Title: ACTR2 Actin-related protein 2 in Oryctolagus cuniculus [G1SMS3]

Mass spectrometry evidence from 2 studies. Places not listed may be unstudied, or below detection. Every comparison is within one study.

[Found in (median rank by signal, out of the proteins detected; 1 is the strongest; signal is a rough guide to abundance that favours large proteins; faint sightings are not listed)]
• liver (Oryctolagus cuniculus with Rabbit haemorrhagic disease virus); no. 410 of 1200 (1 study)
• liver; no. 460 of 1100 (1 study)

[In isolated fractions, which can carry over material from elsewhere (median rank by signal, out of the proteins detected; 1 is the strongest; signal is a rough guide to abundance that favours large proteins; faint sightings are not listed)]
• brain, extracellular vesicles; no. 210 of 1600 (1 study)